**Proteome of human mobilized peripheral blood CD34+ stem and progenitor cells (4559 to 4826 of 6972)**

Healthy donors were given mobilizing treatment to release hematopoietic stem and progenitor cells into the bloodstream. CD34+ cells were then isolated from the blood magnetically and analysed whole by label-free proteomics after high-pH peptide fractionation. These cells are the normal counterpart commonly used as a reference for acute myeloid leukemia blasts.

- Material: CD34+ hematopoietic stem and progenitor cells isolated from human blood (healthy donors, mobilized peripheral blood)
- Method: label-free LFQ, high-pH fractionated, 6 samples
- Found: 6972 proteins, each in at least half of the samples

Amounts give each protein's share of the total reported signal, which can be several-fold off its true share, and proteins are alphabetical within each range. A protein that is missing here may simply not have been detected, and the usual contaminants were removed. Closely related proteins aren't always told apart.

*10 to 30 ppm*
- AAR2, Protein AAR2 homolog
- ABI2, Abl interactor 2
- ACBD6, Acyl-CoA-binding domain-containing protein 6
- ACOX3, Peroxisomal acyl-coenzyme A oxidase 3
- ACYP1, Acylphosphatase-1
- ADPRH, ADP-ribosylhydrolase ARH1
- AFF1, AF4/FMR2 family member 1
- AFG2B, ATPase family gene 2 protein homolog B
- AKT1S1, Proline-rich AKT1 substrate 1
- ALKBH8, tRNA (carboxymethyluridine(34)-5-O)-methyltransferase ALKBH8
- ANAPC4, Anaphase-promoting complex subunit 4
- ANKZF1, tRNA endonuclease ANKZF1
- ANO6, Anoctamin-6
- ARL14EP, ARL14 effector protein
- ASXL2, Putative Polycomb group protein ASXL2
- ATG4B, Cysteine protease ATG4B
- ATXN1, Ataxin-1
- BCL9, B-cell CLL/lymphoma 9 protein
- BECN1, Beclin-1
- BET1, BET1 homolog
- BLTP1, Bridge-like lipid transfer protein family member 1
- BPGM, Bisphosphoglycerate mutase
- BRMS1, Breast cancer metastasis-suppressor 1
- C15orf40, UPF0235 protein C15orf40
- C17orf75, Protein Njmu-R1
- C1orf174, UPF0688 protein C1orf174
- CALCOCO1, Calcium-binding and coiled-coil domain-containing protein 1
- CALCOCO2, Calcium-binding and coiled-coil domain-containing protein 2
- CAMKK2, Calcium/calmodulin-dependent protein kinase kinase 2
- CCDC102A, Coiled-coil domain-containing protein 102A
- CCNL1, Cyclin-L1
- CD300A, CMRF35-like molecule 8
- CDC16, Cell division cycle protein 16 homolog
- CDC42BPB, Serine/threonine-protein kinase MRCK beta
- CDS2, Phosphatidate cytidylyltransferase 2
- CEP192, Centrosomal protein of 192 kDa
- CEP57, Centrosomal protein of 57 kDa
- CFAP298, Cilia- and flagella-associated protein 298
- CHAF1B, Chromatin assembly factor 1 subunit B
- CHD9, Chromodomain-helicase-DNA-binding protein 9
- CHPF2, Chondroitin sulfate glucuronyltransferase
- CNOT7, CCR4-NOT transcription complex subunit 7
- CNRIP1, CB1 cannabinoid receptor-interacting protein 1
- COG8, Conserved oligomeric Golgi complex subunit 8
- COQ3, Ubiquinone biosynthesis O-methyltransferase, mitochondrial
- COX19, Cytochrome c oxidase assembly protein COX19
- CRIPT, Cysteine-rich PDZ-binding protein
- CRTAP, Cartilage-associated protein
- CYB5B, Cytochrome b5 type B
- CYP51A1, Lanosterol 14-alpha demethylase
- CYRIA, CYFIP-related Rac1 interactor A
- CYTH1, Cytohesin-1
- DAB2, Disabled homolog 2
- DCTN5, Dynactin subunit 5
- DECR2, Peroxisomal 2,4-dienoyl-CoA reductase [(3E)-enoyl-CoA-producing]
- DENND6A, Protein DENND6A
- DMXL1, DmX-like protein 1
- DNAJC17, DnaJ homolog subfamily C member 17
- DNM1, Dynamin-1
- DPH2, 2-(3-amino-3-carboxypropyl)histidine synthase subunit 2
- DPH5, Diphthine methyl ester synthase
- DTNBP1, Dysbindin
- DUSP12, Dual specificity protein phosphatase 12
- ECHDC3, Enoyl-CoA hydratase domain-containing protein 3, mitochondrial
- EIF1AY, Eukaryotic translation initiation factor 1A, Y-chromosomal
- ENAH, Protein enabled homolog
- EYA3, Protein phosphatase EYA3
- FAM117A, Protein FAM117A
- FAM185A, Protein FAM185A
- FASTKD2, FAST kinase domain-containing protein 2, mitochondrial
- FBLL1, RNA 2'-O-methyltransferase FBLL1
- FCHO2, F-BAR domain only protein 2
- FGD5, FYVE, RhoGEF and PH domain-containing protein 5
- FKBP11, Peptidyl-prolyl cis-trans isomerase FKBP11
- FOXRED1, FAD-dependent oxidoreductase domain-containing protein 1
- FPGS, Folylpolyglutamate synthase, mitochondrial
- FRMD8, FERM domain-containing protein 8
- FTH1, Ferritin heavy chain
- GBA1, Lysosomal acid glucosylceramidase
- GBP7, Guanylate-binding protein 7
- GGA2, ADP-ribosylation factor-binding protein GGA2
- GGACT, Gamma-glutamylaminecyclotransferase
- GLMN, Glomulin
- GNB1L, Guanine nucleotide-binding protein subunit beta-like protein 1
- GOSR1, Golgi SNAP receptor complex member 1
- GRAP/GRAPL, GRB2-related adapter protein
- GSTZ1, Maleylacetoacetate isomerase
- GTF2E1, General transcription factor IIE subunit 1
- GTF2H1, General transcription factor IIH subunit 1
- HECTD4, Probable E3 ubiquitin-protein ligase HECTD4
- HEXIM1, Protein HEXIM1
- HIF1AN, Hypoxia-inducible factor 1-alpha inhibitor
- HLTF, Helicase-like transcription factor
- HMBOX1, Homeobox-containing protein 1
- HMOX1, Heme oxygenase 1
- HPS3, BLOC-2 complex member HPS3
- HVCN1, Voltage-gated hydrogen channel 1
- HYPK, Huntingtin-interacting protein K
- ICAM1, Intercellular adhesion molecule 1
- ING1, Inhibitor of growth protein 1
- INO80, Chromatin-remodeling ATPase INO80
- INO80C, INO80 complex subunit C
- IPO11, Importin-11
- ISG20L2, Interferon-stimulated 20 kDa exonuclease-like 2
- ITCH, E3 ubiquitin-protein ligase Itchy homolog
- ITGA6, Integrin alpha-6
- ITPK1, Inositol-tetrakisphosphate 1-kinase
- ITPR3, Inositol 1,4,5-trisphosphate-gated calcium channel ITPR3
- KDM5C, Lysine-specific demethylase 5C
- KHDC4, KH homology domain-containing protein 4
- KIF1B, Kinesin-like protein KIF1B
- KIFC1, Kinesin-like protein KIFC1
- KLF16, Krueppel-like factor 16
- KRT18, Keratin, type I cytoskeletal 18
- LCOR, Ligand-dependent corepressor
- LLPH, Protein LLP homolog
- LONP2, Lon protease homolog 2, peroxisomal
- LRRC20, Leucine-rich repeat-containing protein 20
- MALT1, Mucosa-associated lymphoid tissue lymphoma translocation protein 1
- MAP9, Microtubule-associated protein 9
- MARF1, Meiosis regulator and mRNA stability factor 1
- MBP, Myelin basic protein
- MCEE, Methylmalonyl-CoA epimerase, mitochondrial
- MCEMP1, Mast cell-expressed membrane protein 1
- MEAF6, Chromatin modification-related protein MEAF6
- MED13L, Mediator of RNA polymerase II transcription subunit 13-like
- MED20, Mediator of RNA polymerase II transcription subunit 20
- MED6, Mediator of RNA polymerase II transcription subunit 6
- MEIS1, Homeobox protein Meis1
- METTL1, tRNA (guanine-N(7)-)-methyltransferase
- MLLT1, Protein ENL
- MMGT1, ER membrane protein complex subunit 5
- MPHOSPH6, M-phase phosphoprotein 6
- MRPL30, Large ribosomal subunit protein uL30m
- MRPL49, Large ribosomal subunit protein mL49
- MRPS12, Small ribosomal subunit protein uS12m
- MSL2, E3 ubiquitin-protein ligase MSL2
- MTMR3, Phosphatidylinositol-3,5-bisphosphate 3-phosphatase MTMR3
- MTMR9, Myotubularin-related protein 9
- MYO18B, Unconventional myosin-XVIIIb
- MYO9A, Unconventional myosin-IXa
- MYSM1, Deubiquitinase MYSM1
- NAA16, N-alpha-acetyltransferase 16, NatA auxiliary subunit
- NAT1, Arylamine N-acetyltransferase 1
- NCOA1, Nuclear receptor coactivator 1
- NDUFAF4, NADH dehydrogenase [ubiquinone] 1 alpha subcomplex assembly factor 4
- NDUFB1, NADH dehydrogenase [ubiquinone] 1 beta subcomplex subunit 1
- NDUFB5, NADH dehydrogenase [ubiquinone] 1 beta subcomplex subunit 5, mitochondrial
- NEK1, Serine/threonine-protein kinase Nek1
- NFE2, Transcription factor NF-E2 45 kDa subunit
- NKAP, NF-kappa-B-activating protein
- NRDE2, Nuclear exosome regulator NRDE2
- NUDT9, ADP-ribose pyrophosphatase, mitochondrial
- OAS1, 2'-5'-oligoadenylate synthase 1
- ODR4, Protein odr-4 homolog
- ORC5, Origin recognition complex subunit 5
- OSBPL3, Oxysterol-binding protein-related protein 3
- PAK4, Serine/threonine-protein kinase PAK 4
- PAN2, PAN2-PAN3 deadenylation complex catalytic subunit PAN2
- PBK, Lymphokine-activated killer T-cell-originated protein kinase
- PDF, Peptide deformylase, mitochondrial
- PDK1, [Pyruvate dehydrogenase (acetyl-transferring)] kinase isozyme 1, mitochondrial
- PFKFB3, 6-phosphofructo-2-kinase/fructose-2,6-bisphosphatase 3
- PGK2, Phosphoglycerate kinase 2
- PGRMC2, Membrane-associated progesterone receptor component 2
- PHC1, Polyhomeotic-like protein 1
- PHF20L1, PHD finger protein 20-like protein 1
- PHKG2, Phosphorylase b kinase gamma catalytic chain, liver/testis isoform
- PI4KB, Phosphatidylinositol 4-kinase beta
- PIAS1, E3 SUMO-protein ligase PIAS1
- PLA2G4A, Cytosolic phospholipase A2
- PLD4, 5'-3' exonuclease PLD4
- POLR2L, DNA-directed RNA polymerases I, II, and III subunit RPABC5
- POT1, Protection of telomeres protein 1
- PPP1R3D, Protein phosphatase 1 regulatory subunit 3D
- PPP2R1B, Serine/threonine-protein phosphatase 2A 65 kDa regulatory subunit A beta isoform
- PPP2R5E, Serine/threonine-protein phosphatase 2A 56 kDa regulatory subunit epsilon isoform
- PRORP, Mitochondrial ribonuclease P catalytic subunit
- PRXL2A, Peroxiredoxin-like 2A
- PSME4, Proteasome activator complex subunit 4
- PUDP, Pseudouridine-5'-phosphatase
- PUS10, tRNA pseudouridine synthase Pus10
- RAB27B, Ras-related protein Rab-27B
- RAB37, Ras-related protein Rab-37
- RABEPK, Rab9 effector protein with kelch motifs
- RABIF, Guanine nucleotide exchange factor MSS4
- RALGAPA1, Ral GTPase-activating protein subunit alpha-1
- RASA1, Ras GTPase-activating protein 1
- RBIS, Ribosomal biogenesis factor
- RCHY1, RING finger and CHY zinc finger domain-containing protein 1
- RIMOC1, RAB7A-interacting MON1-CCZ1 complex subunit 1
- RIOK1, Serine/threonine-protein kinase RIO1
- RMND5A, E3 ubiquitin-protein transferase RMND5A
- RNASE3, Eosinophil cationic protein
- RNF123, E3 ubiquitin-protein ligase RNF123
- RNF220, E3 ubiquitin-protein ligase RNF220
- RP9, Retinitis pigmentosa 9 protein
- RPP38, Ribonuclease P protein subunit p38
- RPUSD3, Mitochondrial mRNA pseudouridine synthase RPUSD3
- SAAL1, Protein SAAL1
- SCFD2, Sec1 family domain-containing protein 2
- SDF2, Stromal cell-derived factor 2
- SETD1B, Histone-lysine N-methyltransferase SETD1B
- SFXN2, Sideroflexin-2
- SGF29, SAGA-associated factor 29
- SLAIN1, SLAIN motif-containing protein 1
- SLC12A9, Solute carrier family 12 member 9
- SLC1A5, Neutral amino acid transporter B(0)
- SLC25A40, Mitochondrial glutathione transporter SLC25A40
- SNX4, Sorting nexin-4
- SP2, Transcription factor Sp2
- SPECC1L, Cytospin-A
- SPG11, Spatacsin
- SPG21, Maspardin
- SSNA1, Microtubule nucleation factor SSNA1
- STAB1, Stabilin-1
- SUMF1, Formylglycine-generating enzyme
- SUN1, SUN domain-containing protein 1
- TAF1, Transcription initiation factor TFIID subunit 1
- TAF9, Transcription initiation factor TFIID subunit 9
- TARBP1, tRNA (guanosine(18)-2'-O)-methyltransferase TARBP1
- TBCEL, Tubulin-specific chaperone cofactor E-like protein
- TBCK, TBC domain-containing protein kinase-like protein
- TCF4, Transcription factor 4
- TECPR1, Tectonin beta-propeller repeat-containing protein 1
- TFB2M, Dimethyladenosine transferase 2, mitochondrial
- THADA, tRNA (32-2'-O)-methyltransferase regulator THADA
- THAP12, 52 kDa repressor of the inhibitor of the protein kinase
- TLE4, Transducin-like enhancer protein 4
- TMEM63A, Mechanosensitive cation channel TMEM63A
- TMUB1, Transmembrane and ubiquitin-like domain-containing protein 1
- TOR1B, Torsin-1B
- TPPP3, Tubulin polymerization-promoting protein family member 3
- TRAF5, TNF receptor-associated factor 5
- TRAPPC10, Trafficking protein particle complex subunit 10
- TRAPPC12, Trafficking protein particle complex subunit 12
- TRIM26, Tripartite motif-containing protein 26
- TRIM32, E3 ubiquitin-protein ligase TRIM32
- TRIM58, E3 ubiquitin-protein ligase TRIM58
- TSC1, Hamartin
- TTF1, Transcription termination factor 1
- TYMS, Thymidylate synthase
- UBAC1, Ubiquitin-associated domain-containing protein 1
- UBE2R2, Ubiquitin-conjugating enzyme E2 R2
- UBR2, E3 ubiquitin-protein ligase UBR2
- UBXN2A, UBX domain-containing protein 2A
- USF2, Upstream stimulatory factor 2
- USP13, Ubiquitin carboxyl-terminal hydrolase 13
- WASHC2C, WASH complex subunit 2C
- YDJC, Carbohydrate deacetylase
- ZAP70, Tyrosine-protein kinase ZAP-70
- ZBTB40, Zinc finger and BTB domain-containing protein 40
- ZFHX4, Zinc finger homeobox protein 4
- ZFYVE1, Zinc finger FYVE domain-containing protein 1
- ZFYVE16, Zinc finger FYVE domain-containing protein 16
- ZHX2, Zinc fingers and homeoboxes protein 2
- ZNF280D, Zinc finger protein 280D
- ZNF329, Zinc finger protein 329
- ZNF362, Zinc finger protein 362
- ZNF407, Zinc finger protein 407
- ZNF658/ZNF658B, Zinc finger protein 658
- ZNF691, Zinc finger protein 691
- ZNF773, Zinc finger protein 773
- ZNF8, Zinc finger protein 8
- ZNF845, Zinc finger protein 845
- ZNF865, Zinc finger protein 865
- ZNG1B, Zinc-regulated GTPase metalloprotein activator 1B
- ZNRD2, Protein ZNRD2